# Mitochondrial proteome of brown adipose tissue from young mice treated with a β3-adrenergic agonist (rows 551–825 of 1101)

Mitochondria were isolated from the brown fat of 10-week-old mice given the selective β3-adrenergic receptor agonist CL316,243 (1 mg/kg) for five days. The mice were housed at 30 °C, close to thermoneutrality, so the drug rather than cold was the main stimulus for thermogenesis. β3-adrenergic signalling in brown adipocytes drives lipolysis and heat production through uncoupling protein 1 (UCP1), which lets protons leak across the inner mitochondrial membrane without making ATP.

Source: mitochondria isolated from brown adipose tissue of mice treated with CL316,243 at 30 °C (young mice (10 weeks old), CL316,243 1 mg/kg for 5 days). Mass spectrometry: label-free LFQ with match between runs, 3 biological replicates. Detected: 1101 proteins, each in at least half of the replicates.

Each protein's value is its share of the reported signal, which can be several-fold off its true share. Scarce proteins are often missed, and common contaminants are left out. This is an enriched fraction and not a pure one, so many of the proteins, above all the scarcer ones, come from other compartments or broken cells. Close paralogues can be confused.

| Rank | Gene | Description | Abundance (ppm) | Seen in | Annotated in |
| --- | --- | --- | --- | --- | --- |
| 551 | Mmab | Corrinoid adenosyltransferase MMAB | 47 | 3/3 | mitochondrion |
| 552 | Etfrf1 | Electron transfer flavoprotein regulatory factor 1 | 46 | 3/3 | mitochondrion |
| 553 | Lpl | Lipoprotein lipase | 46 | 3/3 | cell membrane and secreted |
| 554 | Tmem126a | Transmembrane protein 126A | 46 | 3/3 | mitochondrion |
| 555 | Gpam | Glycerol-3-phosphate acyltransferase 1, mitochondrial | 46 | 3/3 | mitochondrion |
| 556 | Surf1 | Surfeit locus protein 1 | 46 | 3/3 | mitochondrion |
| 557 | Ctsf | Cathepsin F | 46 | 3/3 | lysosome |
| 558 | Epb41 | Protein 4.1 | 46 | 3/3 | nucleus and cytoplasm |
| 559 | Mrpl13 | Large ribosomal subunit protein uL13m | 45 | 3/3 | mitochondrion |
| 560 | Klhdc7a | Kelch domain-containing protein 7A | 45 | 3/3 | membrane |
| 561 | Mff | Mitochondrial fission factor | 45 | 3/3 | mitochondrion and peroxisome |
| 562 | L2hgdh | L-2-hydroxyglutarate dehydrogenase, mitochondrial | 45 | 3/3 | mitochondrion |
| 563 | Grsf1 | G-rich sequence factor 1 | 45 | 3/3 | mitochondrion |
| 564 | Dhrs7 | Dehydrogenase/reductase SDR family member 7 | 44 | 3/3 | endoplasmic reticulum |
| 565 | Canx | Calnexin | 44 | 3/3 | endoplasmic reticulum and mitochondrion |
| 566 | Mrpl53 | Large ribosomal subunit protein mL53 | 44 | 3/3 | mitochondrion |
| 567 | Tomm6 | Mitochondrial import receptor subunit TOM6 homolog | 44 | 3/3 | mitochondrion |
| 568 | Pcbd2 | Pterin-4-alpha-carbinolamine dehydratase 2 | 44 | 3/3 |  |
| 569 | Sfxn3 | Sideroflexin-3 | 44 | 3/3 | mitochondrion |
| 570 | Mrpl46 | Large ribosomal subunit protein mL46 | 43 | 3/3 | mitochondrion |
| 571 | Atp1a1 | Sodium/potassium-transporting ATPase subunit alpha-1 | 43 | 3/3 | cell membrane and basolateral cell membrane |
| 572 | Sugct | Succinyl-CoA:glutarate CoA-transferase | 43 | 2/3 | mitochondrion |
| 573 | Pex14 | Peroxisomal membrane protein PEX14 | 43 | 3/3 | peroxisome |
| 574 | Ndufaf3 | NADH dehydrogenase [ubiquinone] 1 alpha subcomplex assembly factor 3 | 42 | 3/3 | nucleus and mitochondrion |
| 575 | Gpi | Glucose-6-phosphate isomerase | 42 | 3/3 | cytoplasm and secreted |
| 576 | Mtch1 | Mitochondrial carrier homolog 1 | 42 | 3/3 | mitochondrion |
| 577 | Rala | Ras-related protein Ral-A | 41 | 3/3 | cell membrane and cleavage furrow |
| 578 | Mrps9 | Small ribosomal subunit protein uS9m | 41 | 3/3 | mitochondrion |
| 579 | Fahd1 | Oxaloacetate tautomerase FAHD1, mitochondrial | 41 | 3/3 | mitochondrion and cytoplasm |
| 580 | Gnao1 | Guanine nucleotide-binding protein G(o) subunit alpha | 41 | 3/3 | cell membrane and membrane |
| 581 | Timm29 | Mitochondrial import inner membrane translocase subunit Tim29 | 41 | 3/3 | mitochondrion |
| 582 | Slc36a2 | Proton-coupled amino acid transporter 2 | 40 | 3/3 | cell membrane and endoplasmic reticulum |
| 583 | Akap1 | A-kinase anchor protein 1, mitochondrial | 40 | 3/3 | mitochondrion and endoplasmic reticulum |
| 584 | Ctsz | Cathepsin Z | 40 | 3/3 | lysosome |
| 585 | Ghitm | Growth hormone-inducible transmembrane protein | 40 | 3/3 | mitochondrion |
| 586 | Mrps35 | Small ribosomal subunit protein mS35 | 40 | 3/3 | mitochondrion |
| 587 | Tomm40 | Mitochondrial import receptor subunit TOM40 homolog | 40 | 3/3 | mitochondrion |
| 588 | Comtd1 | Catechol O-methyltransferase domain-containing protein 1 | 40 | 3/3 | membrane |
| 589 | Atp1b3 | Sodium/potassium-transporting ATPase subunit beta-3 | 40 | 3/3 | apical cell membrane and basolateral cell membrane |
| 590 | Flot1 | Flotillin-1 | 39 | 3/3 | cell membrane and endosome |
| 591 | Tf | Serotransferrin | 39 | 3/3 | secreted |
| 592 | Prdx2 | Peroxiredoxin-2 | 39 | 3/3 | cytoplasm |
| 593 | Grhpr | Glyoxylate reductase/hydroxypyruvate reductase | 39 | 3/3 |  |
| 594 | Tmlhe | Trimethyllysine dioxygenase, mitochondrial | 39 | 3/3 | mitochondrion |
| 595 | Mrpl1 | Large ribosomal subunit protein uL1m | 39 | 3/3 | mitochondrion |
| 596 | Glul | Glutamine synthetase | 39 | 3/3 | cytoplasm and cytosol |
| 597 | Mrps28 | Small ribosomal subunit protein bS1m | 39 | 3/3 | mitochondrion |
| 598 | Mrpl40 | Large ribosomal subunit protein mL40 | 38 | 3/3 | mitochondrion |
| 599 | Cenpv | Centromere protein V | 38 | 3/3 | chromosome and centromere |
| 600 | Slc30a9 | Proton-coupled zinc antiporter SLC30A9, mitochondrial | 38 | 3/3 | mitochondrion and nucleus |
| 601 | Mrpl16 | Large ribosomal subunit protein uL16m | 38 | 3/3 | mitochondrion |
| 602 | Uqcc4 | Ubiquinol-cytochrome c reductase complex assembly factor 4 | 38 | 3/3 | mitochondrion |
| 603 | Mipep | Mitochondrial intermediate peptidase | 37 | 3/3 | mitochondrion |
| 604 | Supv3l1 | ATP-dependent RNA helicase SUPV3L1, mitochondrial | 37 | 3/3 | nucleus and mitochondrion |
| 605 | Ptpmt1 | Phosphatidylglycerophosphatase and protein-tyrosine phosphatase 1 | 37 | 3/3 | mitochondrion |
| 606 | Rmnd1 | Required for meiotic nuclear division protein 1 homolog | 37 | 3/3 | mitochondrion |
| 607 | Hccs | Holocytochrome c-type synthase | 37 | 3/3 | mitochondrion and membrane |
| 608 | Fgg | Fibrinogen gamma chain | 37 | 3/3 | secreted |
| 609 | Oxa1l | Mitochondrial inner membrane protein OXA1L | 37 | 3/3 | mitochondrion |
| 610 | Phyh | Phytanoyl-CoA dioxygenase, peroxisomal | 37 | 3/3 | peroxisome |
| 611 | Acp5 | Tartrate-resistant acid phosphatase type 5 | 36 | 3/3 | lysosome |
| 612 | Mtfp1 | Mitochondrial fission process protein 1 | 36 | 3/3 | mitochondrion |
| 613 | Mpst | 3-mercaptopyruvate sulfurtransferase | 36 | 3/3 | cytoplasm and mitochondrion |
| 614 | Mrps10 | Small ribosomal subunit protein uS10m | 36 | 3/3 | mitochondrion |
| 615 | Nudt7 | Peroxisomal coenzyme A diphosphatase NUDT7 | 35 | 3/3 | peroxisome |
| 616 | Prdx6 | Peroxiredoxin-6 | 35 | 3/3 | cytoplasm and lysosome |
| 617 | Apoa1 | Apolipoprotein A-I | 35 | 3/3 | secreted |
| 618 | Pon3 | Serum paraoxonase/lactonase 3 | 35 | 3/3 | secreted and extracellular space |
| 619 | Mrpl44 | Large ribosomal subunit protein mL44 | 34 | 3/3 | mitochondrion |
| 620 | Vapa | Vesicle-associated membrane protein-associated protein A | 34 | 3/3 | endoplasmic reticulum and cell membrane |
| 621 | Nln | Neurolysin, mitochondrial | 34 | 3/3 | mitochondrion and cytoplasm |
| 622 | Agpat3 | 1-acyl-sn-glycerol-3-phosphate acyltransferase gamma | 34 | 3/3 | endoplasmic reticulum and nucleus |
| 623 | Slc25a46 | Mitochondrial outer membrane protein SLC25A46 | 34 | 3/3 | mitochondrion |
| 624 | Mtfr1l | Mitochondrial fission regulator 1-like | 34 | 3/3 | mitochondrion |
| 625 | Txn | Thioredoxin | 34 | 3/3 | nucleus and cytoplasm |
| 626 | Yme1l1 | ATP-dependent zinc metalloprotease YME1L1 | 34 | 3/3 | mitochondrion |
| 627 | Hspa1a/Hspa1b | Heat shock 70 kDa protein 1A | 34 | 3/3 | cytoplasm and nucleus |
| 628 | Macroh2a1 | Core histone macro-H2A.1 | 33 | 3/3 | nucleus and chromosome |
| 629 | Mrpl11 | Large ribosomal subunit protein uL11m | 33 | 3/3 | mitochondrion |
| 630 | Pdia4 | Protein disulfide-isomerase A4 | 33 | 3/3 | endoplasmic reticulum and melanosome |
| 631 | Lyrm7 | Complex III assembly factor LYRM7 | 33 | 3/3 | mitochondrion |
| 632 | Rab10 | Ras-related protein Rab-10 | 33 | 3/3 | cytoplasmic vesicle membrane and Golgi |
| 633 | Armc1 | Armadillo repeat-containing protein 1 | 33 | 3/3 | cytoplasm and mitochondrion |
| 634 | Mrpl47 | Large ribosomal subunit protein uL29m | 33 | 3/3 | mitochondrion |
| 635 | Mtif2 | Translation initiation factor IF-2, mitochondrial | 33 | 3/3 | mitochondrion |
| 636 | Plbd1 | Phospholipase B-like 1 | 33 | 3/3 | lysosome |
| 637 | Dguok | Deoxyguanosine kinase, mitochondrial | 32 | 3/3 | mitochondrion and cytoplasm |
| 638 | Hnrnpa2b1 | Heterogeneous nuclear ribonucleoproteins A2/B1 | 32 | 3/3 | nucleus and nucleoplasm |
| 639 | Mt-Cyb | Cytochrome b | 32 | 3/3 | mitochondrion |
| 640 | Mrps31 | Small ribosomal subunit protein mS31 | 32 | 3/3 | mitochondrion |
| 641 | Hacl1 | 2-hydroxyacyl-CoA lyase 1 | 32 | 3/3 | peroxisome |
| 642 | Hars2 | Histidine--tRNA ligase, mitochondrial | 32 | 3/3 | mitochondrion |
| 643 | Mrps24 | Small ribosomal subunit protein uS3m | 32 | 3/3 | mitochondrion |
| 644 | Mcam | Cell surface glycoprotein MUC18 | 32 | 3/3 | membrane |
| 645 | Ppox | Protoporphyrinogen oxidase | 32 | 3/3 | mitochondrion |
| 646 | Cav2 | Caveolin-2 | 32 | 3/3 | nucleus and cytoplasm |
| 647 | Fer1l5 | Fer-1-like protein 5 | 32 | 3/3 | cell membrane and membrane |
| 648 | Mrpl45 | Large ribosomal subunit protein mL45 | 32 | 3/3 | mitochondrion |
| 649 | Vcl | Vinculin | 32 | 3/3 | cell membrane and cell junction |
| 650 | Acaca | Acetyl-CoA carboxylase 1 | 32 | 3/3 | cytoplasm and cytosol |
| 651 | Akr1b7 | Aldo-keto reductase family 1 member B7 | 31 | 3/3 | cytoplasm |
| 652 | Vcp | Transitional endoplasmic reticulum ATPase | 31 | 3/3 | cytoplasm and cytosol |
| 653 | Mrpl21 | Large ribosomal subunit protein bL21m | 31 | 3/3 | mitochondrion |
| 654 | Mrps7 | Small ribosomal subunit protein uS7m | 31 | 3/3 | mitochondrion |
| 655 | Cox15 | Heme A synthase COX15 | 31 | 3/3 | mitochondrion |
| 656 | Vps13a | Intermembrane lipid transfer protein VPS13A | 31 | 3/3 | mitochondrion and endoplasmic reticulum |
| 657 | Ces1f | Carboxylesterase 1F | 31 | 3/3 | lipid droplet and cytoplasm |
| 658 | Nfs1 | Cysteine desulfurase | 31 | 3/3 | mitochondrion |
| 659 | Ldhb | L-lactate dehydrogenase B chain | 31 | 3/3 | cytoplasm and mitochondrion |
| 660 | Tecr | Very-long-chain enoyl-CoA reductase | 31 | 3/3 | endoplasmic reticulum |
| 661 | Bpnt1 | 3'(2'),5'-bisphosphate nucleotidase 1 | 31 | 3/3 |  |
| 662 | Cox17 | Cytochrome c oxidase copper chaperone | 31 | 3/3 | mitochondrion and cytoplasm |
| 663 | Mrpl9 | Large ribosomal subunit protein bL9m | 31 | 3/3 | mitochondrion |
| 664 | Lamp1 | Lysosome-associated membrane glycoprotein 1 | 31 | 3/3 | lysosome and endosome membrane |
| 665 | Fam210a | Protein FAM210A | 30 | 3/3 | membrane and mitochondrion |
| 666 | Mrpl3 | Large ribosomal subunit protein uL3m | 30 | 3/3 | mitochondrion |
| 667 | Mtres1 | Mitochondrial transcription rescue factor 1 | 30 | 3/3 | mitochondrion |
| 668 | Dgat1 | Diacylglycerol O-acyltransferase 1 | 30 | 3/3 | endoplasmic reticulum |
| 669 | Scd1/Scd3/Scd2 | Acyl-CoA desaturase 1 | 30 | 2/3 | endoplasmic reticulum and microsome membrane |
| 670 | Sdhaf2 | Succinate dehydrogenase assembly factor 2, mitochondrial | 30 | 3/3 | mitochondrion |
| 671 | Abcb7 | Iron-sulfur clusters transporter ABCB7, mitochondrial | 30 | 3/3 | mitochondrion |
| 672 | Asah1 | Acid ceramidase | 30 | 3/3 | lysosome and secreted |
| 673 | Mgst3 | Glutathione S-transferase 3, mitochondrial | 30 | 2/3 | mitochondrion |
| 674 | Chchd2 | Coiled-coil-helix-coiled-coil-helix domain-containing protein 2 | 29 | 3/3 | nucleus and mitochondrion |
| 675 | Mbp | Myelin basic protein | 29 | 3/3 | myelin membrane and cytoplasm |
| 676 | Arl8b | ADP-ribosylation factor-like protein 8B | 29 | 3/3 | late endosome membrane and lysosome |
| 677 | Ccdc51 | Mitochondrial potassium channel | 29 | 3/3 | mitochondrion |
| 678 | Timm17a | Mitochondrial import inner membrane translocase subunit Tim17-A | 29 | 3/3 | mitochondrion |
| 679 | Mrps2 | Small ribosomal subunit protein uS2m | 29 | 3/3 | mitochondrion |
| 680 | Mrps21 | Small ribosomal subunit protein bS21m | 29 | 3/3 | mitochondrion |
| 681 | Mrpl57 | Large ribosomal subunit protein mL63 | 29 | 3/3 | mitochondrion |
| 682 | Sqor | Sulfide:quinone oxidoreductase, mitochondrial | 29 | 3/3 | mitochondrion |
| 683 | Sod1 | Superoxide dismutase [Cu-Zn] | 29 | 3/3 | cytoplasm and nucleus |
| 684 | Mrpl23 | Large ribosomal subunit protein uL23m | 28 | 3/3 | mitochondrion |
| 685 | Acsl5 | Long-chain-fatty-acid--CoA ligase 5 | 28 | 3/3 | mitochondrion and endoplasmic reticulum |
| 686 | Uqcc2 | Ubiquinol-cytochrome c reductase complex assembly factor 2 | 28 | 3/3 | mitochondrion |
| 687 | Higd2a | HIG1 domain family member 2A | 28 | 3/3 | mitochondrion |
| 688 | Lars2 | Probable leucine--tRNA ligase, mitochondrial | 28 | 3/3 | mitochondrion |
| 689 | Rpl18 | Large ribosomal subunit protein eL18 | 28 | 3/3 | cytoplasm and cytosol |
| 690 | Sdhaf4 | Succinate dehydrogenase assembly factor 4, mitochondrial | 28 | 3/3 | mitochondrion |
| 691 | Cltc | Clathrin heavy chain 1 | 28 | 3/3 | cytoplasmic vesicle membrane and membrane |
| 692 | Gna13 | Guanine nucleotide-binding protein subunit alpha-13 | 28 | 3/3 | membrane and melanosome |
| 693 | Slc27a2 | Long-chain fatty acid transport protein 2 | 27 | 2/3 | endoplasmic reticulum and peroxisome |
| 694 | Rpl9 | Large ribosomal subunit protein uL6 | 27 | 3/3 | cytoplasm |
| 695 | Atp6v0d1 | V-type proton ATPase subunit d 1 | 27 | 3/3 | membrane and lysosome |
| 696 | Mrrf | Ribosome-recycling factor, mitochondrial | 27 | 3/3 | mitochondrion |
| 697 | Mrps15 | Small ribosomal subunit protein uS15m | 27 | 3/3 | mitochondrion |
| 698 | Rdh13 | Retinol dehydrogenase 13 | 27 | 3/3 | mitochondrion |
| 699 | Sirt3 | NAD-dependent protein deacetylase sirtuin-3 | 27 | 3/3 | mitochondrion and cytoplasm |
| 700 | Sgcd | Delta-sarcoglycan | 27 | 3/3 | cell membrane and sarcolemma |
| 701 | H6pd | GDH/6PGL endoplasmic bifunctional protein | 27 | 3/3 | endoplasmic reticulum |
| 702 | Lipt1 | Lipoyl amidotransferase LIPT1, mitochondrial | 27 | 3/3 | mitochondrion |
| 703 | Yars2 | Tyrosine--tRNA ligase, mitochondrial | 26 | 3/3 | mitochondrion |
| 704 | Mrpl14 | Large ribosomal subunit protein uL14m | 26 | 3/3 | mitochondrion |
| 705 | Nubpl | Iron-sulfur cluster transfer protein NUBPL | 26 | 3/3 | mitochondrion |
| 706 | Acbd5 | Acyl-CoA-binding domain-containing protein 5 | 26 | 3/3 | peroxisome |
| 707 | Coq4 | Ubiquinone biosynthesis protein COQ4 homolog, mitochondrial | 26 | 3/3 | mitochondrion |
| 708 | Lonp2 | Lon protease homolog 2, peroxisomal | 26 | 3/3 | peroxisome |
| 709 | Iqgap1 | Ras GTPase-activating-like protein IQGAP1 | 26 | 3/3 | cell membrane and nucleus |
| 710 | Cbr2 | Carbonyl reductase [NADPH] 2 | 26 | 3/3 | mitochondrion |
| 711 | Apoe | Apolipoprotein E | 26 | 3/3 | secreted and extracellular space |
| 712 | Flot2 | Flotillin-2 | 26 | 3/3 | cell membrane and membrane |
| 713 | Pck2 | Phosphoenolpyruvate carboxykinase [GTP], mitochondrial | 26 | 3/3 | mitochondrion |
| 714 | Mrpl49 | Large ribosomal subunit protein mL49 | 26 | 3/3 | mitochondrion |
| 715 | Rhoa/Rhoc | Transforming protein RhoA | 26 | 3/3 | cell membrane and cytoplasm |
| 716 | Fars2 | Phenylalanine--tRNA ligase, mitochondrial | 26 | 3/3 | mitochondrion |
| 717 | Ndufaf4 | NADH dehydrogenase [ubiquinone] 1 alpha subcomplex assembly factor 4 | 26 | 3/3 | mitochondrion and membrane |
| 718 | Actr3 | Actin-related protein 3 | 26 | 3/3 | cytoplasm and cytoskeleton |
| 719 | Nmnat3 | Nicotinamide/nicotinic acid mononucleotide adenylyltransferase 3 | 25 | 3/3 | mitochondrion |
| 720 | Vamp3/Vamp2 | Vesicle-associated membrane protein 3 | 25 | 3/3 | early endosome membrane and recycling endosome membrane |
| 721 | Lman2 | Vesicular integral-membrane protein VIP36 | 25 | 3/3 | Golgi |
| 722 | Sirt5 | NAD-dependent protein deacylase sirtuin-5, mitochondrial | 25 | 3/3 | mitochondrion and cytoplasm |
| 723 | Lipa | Lysosomal acid lipase/cholesteryl ester hydrolase | 25 | 3/3 | lysosome |
| 724 | Gstm1 | Glutathione S-transferase Mu 1 | 25 | 3/3 | cytoplasm |
| 725 | Zkscan3 | Zinc finger protein with KRAB and SCAN domains 3 | 25 | 3/3 | nucleus and cytoplasm |
| 726 | Rplp0 | Large ribosomal subunit protein uL10 | 25 | 3/3 | nucleus and cytoplasm |
| 727 | Serpina1c/Serpina1a | Alpha-1-antitrypsin 1-3 | 25 | 3/3 | secreted |
| 728 | Syt17 | Synaptotagmin-17 | 25 | 2/3 | membrane |
| 729 | Prelp | Prolargin | 25 | 3/3 | secreted and extracellular space |
| 730 | Lmnb1 | Lamin-B1 | 25 | 3/3 | nucleus |
| 731 | Cd81 | CD81 antigen | 25 | 2/3 | cell membrane and basolateral cell membrane |
| 732 | Coq10b | Coenzyme Q-binding protein COQ10 homolog B, mitochondrial | 24 | 3/3 | mitochondrion |
| 733 | Tmed10 | Transmembrane emp24 domain-containing protein 10 | 24 | 3/3 | endoplasmic reticulum and Golgi |
| 734 | Guf1 | Translation factor Guf1, mitochondrial | 24 | 3/3 | mitochondrion |
| 735 | Htra2 | Serine protease HTRA2, mitochondrial | 24 | 3/3 | mitochondrion |
| 736 | Fkbp2 | Peptidyl-prolyl cis-trans isomerase FKBP2 | 24 | 3/3 | endoplasmic reticulum |
| 737 | Timm17b | Mitochondrial import inner membrane translocase subunit Tim17-B | 24 | 3/3 | mitochondrion |
| 738 | Mrpl19 | Large ribosomal subunit protein bL19m | 24 | 3/3 | mitochondrion |
| 739 | Maip1 | m-AAA protease-interacting protein 1, mitochondrial | 24 | 3/3 | mitochondrion |
| 740 | Fga | Fibrinogen alpha chain | 24 | 3/3 | secreted |
| 741 | Cryz | Quinone oxidoreductase | 24 | 3/3 | cytoplasm |
| 742 | Pisd | Phosphatidylserine decarboxylase proenzyme, mitochondrial | 23 | 3/3 | mitochondrion and cytoplasm |
| 743 | Plpbp | Pyridoxal phosphate homeostasis protein | 23 | 3/3 |  |
| 744 | Dcn | Decorin | 23 | 3/3 | secreted and extracellular space |
| 745 | Mcat | Malonyl-CoA-acyl carrier protein transacylase, mitochondrial | 23 | 3/3 | mitochondrion |
| 746 | Pecr | Peroxisomal trans-2-enoyl-CoA reductase | 23 | 3/3 | peroxisome |
| 747 | Lactb | Serine beta-lactamase-like protein LACTB, mitochondrial | 23 | 3/3 | mitochondrion |
| 748 | Col6a2 | Collagen alpha-2(VI) chain | 23 | 3/3 | secreted and extracellular space |
| 749 | Isca1 | Iron-sulfur cluster assembly 1 homolog, mitochondrial | 23 | 3/3 | mitochondrion |
| 750 | Gba1 | Lysosomal acid glucosylceramidase | 23 | 3/3 | lysosome |
| 751 | Mrps17 | Small ribosomal subunit protein uS17m | 22 | 3/3 | mitochondrion |
| 752 | Itgb1 | Integrin beta-1 | 22 | 3/3 | cell membrane and cell projection |
| 753 | Chp1 | Calcineurin B homologous protein 1 | 22 | 3/3 | nucleus and cytoplasm |
| 754 | Add1 | Alpha-adducin | 22 | 3/3 | cytoplasm and cytoskeleton |
| 755 | Rap1a/Rap1b | Ras-related protein Rap-1A | 22 | 3/3 | cell membrane and cell junction |
| 756 | Mrpl41 | Large ribosomal subunit protein mL41 | 22 | 3/3 | mitochondrion |
| 757 | Synj2bp | Synaptojanin-2-binding protein | 22 | 3/3 | mitochondrion and cytoplasm |
| 758 | Vars2 | Valine--tRNA ligase, mitochondrial | 22 | 3/3 | mitochondrion |
| 759 | Qdpr | Dihydropteridine reductase | 22 | 3/3 |  |
| 760 | Mrpl22 | Large ribosomal subunit protein uL22m | 22 | 3/3 | mitochondrion |
| 761 | Decr2 | Peroxisomal 2,4-dienoyl-CoA reductase [(3E)-enoyl-CoA-producing] | 22 | 3/3 | peroxisome |
| 762 | Tfam | Transcription factor A, mitochondrial | 22 | 3/3 | mitochondrion and nucleus |
| 763 | Hscb | Iron-sulfur cluster co-chaperone protein HscB | 22 | 3/3 | cytoplasm and mitochondrion |
| 764 | Rpl6 | Large ribosomal subunit protein eL6 | 22 | 3/3 | cytoplasm and cytosol |
| 765 | Iscu | Iron-sulfur cluster assembly enzyme ISCU | 22 | 3/3 | mitochondrion |
| 766 | Sacm1l | Phosphatidylinositol-3-phosphatase SAC1 | 22 | 3/3 | endoplasmic reticulum and Golgi |
| 767 | Bgn | Biglycan | 22 | 3/3 | secreted and extracellular space |
| 768 | Atpaf2 | ATP synthase mitochondrial F1 complex assembly factor 2 | 21 | 3/3 | mitochondrion |
| 769 | Pgd | 6-phosphogluconate dehydrogenase, decarboxylating | 21 | 3/3 | cytoplasm |
| 770 | Atp6v1b2 | V-type proton ATPase subunit B, brain isoform | 21 | 3/3 | apical cell membrane and melanosome |
| 771 | Sars2 | Serine--tRNA ligase, mitochondrial | 21 | 3/3 | mitochondrion |
| 772 | Pnpla8 | Calcium-independent phospholipase A2-gamma | 21 | 3/3 | endoplasmic reticulum and mitochondrion |
| 773 | Timmdc1 | Complex I assembly factor TIMMDC1, mitochondrial | 21 | 3/3 | mitochondrion |
| 774 | Timm10b | Mitochondrial import inner membrane translocase subunit Tim10 B | 21 | 3/3 | mitochondrion |
| 775 | Ndufaf5 | Arginine-hydroxylase NDUFAF5, mitochondrial | 21 | 3/3 | mitochondrion |
| 776 | Ctsa | Lysosomal protective protein | 21 | 3/3 | lysosome |
| 777 | Gng12 | Guanine nucleotide-binding protein G(I)/G(S)/G(O) subunit gamma-12 | 21 | 3/3 | cell membrane |
| 778 | Atp6v1e1 | V-type proton ATPase subunit E 1 | 21 | 3/3 | apical cell membrane and cytoplasmic vesicle |
| 779 | Rpl13 | Large ribosomal subunit protein eL13 | 21 | 3/3 | cytoplasm |
| 780 | Mrpl43 | Large ribosomal subunit protein mL43 | 20 | 3/3 | mitochondrion |
| 781 | Cfh | Complement factor H | 20 | 3/3 | secreted |
| 782 | Arsa | Arylsulfatase A | 20 | 3/3 | endoplasmic reticulum and lysosome |
| 783 | Fgb | Fibrinogen beta chain | 20 | 3/3 | secreted |
| 784 | Rpl10a | Large ribosomal subunit protein uL1 | 20 | 3/3 | cytoplasm |
| 785 | Hsd11b1 | 11-beta-hydroxysteroid dehydrogenase 1 | 20 | 3/3 | endoplasmic reticulum |
| 786 | Cpq | Carboxypeptidase Q | 20 | 3/3 | endoplasmic reticulum and Golgi |
| 787 | Mtpap | Poly(A) RNA polymerase, mitochondrial | 20 | 3/3 | cytoplasm and mitochondrion |
| 788 | Dpep1 | Dipeptidase 1 | 20 | 3/3 | apical cell membrane and cell projection |
| 789 | Akr1b8 | Aldose reductase-related protein 2 | 20 | 3/3 | cytoplasm |
| 790 | Prkcsh | Glucosidase 2 subunit beta | 20 | 3/3 | endoplasmic reticulum |
| 791 | Ca4 | Carbonic anhydrase 4 | 20 | 3/3 | cell membrane |
| 792 | Wdsub1 | WD repeat, SAM and U-box domain-containing protein 1 | 19 | 2/3 |  |
| 793 | Idh1 | Isocitrate dehydrogenase [NADP] cytoplasmic | 19 | 3/3 | cytoplasm and cytosol |
| 794 | Emc1 | ER membrane protein complex subunit 1 | 19 | 3/3 | endoplasmic reticulum |
| 795 | Miga2 | Mitoguardin 2 | 19 | 3/3 | mitochondrion |
| 796 | Ca5b | Carbonic anhydrase 5B, mitochondrial | 19 | 3/3 | mitochondrion |
| 797 | Pck1 | Phosphoenolpyruvate carboxykinase, cytosolic [GTP] | 19 | 3/3 | cytoplasm and cytosol |
| 798 | Tamm41 | Phosphatidate cytidylyltransferase, mitochondrial | 19 | 2/3 | mitochondrion |
| 799 | Cavin3 | Caveolae-associated protein 3 | 19 | 3/3 | cytoplasm and cytosol |
| 800 | Lamtor4 | Ragulator complex protein LAMTOR4 | 19 | 3/3 | lysosome |
| 801 | Msrb2 | Methionine-R-sulfoxide reductase B2, mitochondrial | 19 | 3/3 | mitochondrion |
| 802 | Rpl23a | Large ribosomal subunit protein uL23 | 19 | 3/3 | cytoplasm and nucleus |
| 803 | Atl3 | Atlastin-3 | 19 | 3/3 | endoplasmic reticulum |
| 804 | Rpl3 | Large ribosomal subunit protein uL3 | 18 | 3/3 | nucleus and nucleolus |
| 805 | Smpdl3a | Cyclic GMP-AMP phosphodiesterase SMPDL3A | 18 | 3/3 | secreted |
| 806 | Ndufaf7 | Protein arginine methyltransferase NDUFAF7, mitochondrial | 18 | 3/3 | mitochondrion |
| 807 | Mrps16 | Small ribosomal subunit protein bS16m | 18 | 3/3 | mitochondrion |
| 808 | Chchd4 | Mitochondrial intermembrane space import and assembly protein 40 | 18 | 3/3 | mitochondrion |
| 809 | Plgrkt | Plasminogen receptor (KT) | 18 | 3/3 | cell membrane |
| 810 | Dip2b | Disco-interacting protein 2 homolog B | 18 | 3/3 | cell projection and dendrite |
| 811 | Cstb | Cystatin-B | 18 | 3/3 | cytoplasm |
| 812 | Mrpl2 | Large ribosomal subunit protein uL2m | 18 | 3/3 | mitochondrion |
| 813 | Gnaq | Guanine nucleotide-binding protein G(q) subunit alpha | 18 | 3/3 | cell membrane and Golgi |
| 814 | Hspb1 | Heat shock protein beta-1 | 18 | 3/3 | cytoplasm and nucleus |
| 815 | Slc25a16 | Solute carrier family 25 member 16 | 18 | 3/3 | mitochondrion |
| 816 | Rrbp1 | Ribosome-binding protein 1 | 18 | 3/3 | endoplasmic reticulum |
| 817 | Slc27a1 | Long-chain fatty acid transport protein 1 | 18 | 3/3 | cell membrane and mitochondrion |
| 818 | Ndufa1 | NADH dehydrogenase [ubiquinone] 1 alpha subcomplex subunit 1 | 18 | 3/3 | mitochondrion |
| 819 | Arsb | Arylsulfatase B | 18 | 3/3 | lysosome and cell surface |
| 820 | Rpl35 | Large ribosomal subunit protein uL29 | 17 | 3/3 | cytoplasm |
| 821 | Tmem186 | Transmembrane protein 186 | 17 | 3/3 | mitochondrion |
| 822 | Ssbp1 | Single-stranded DNA-binding protein, mitochondrial | 17 | 3/3 | mitochondrion |
| 823 | Lamp2 | Lysosome-associated membrane glycoprotein 2 | 17 | 3/3 | lysosome and endosome membrane |
| 824 | Mrpl33 | Large ribosomal subunit protein bL33m | 17 | 3/3 | mitochondrion |
| 825 | Npc2 | NPC intracellular cholesterol transporter 2 | 17 | 2/3 | secreted and endoplasmic reticulum |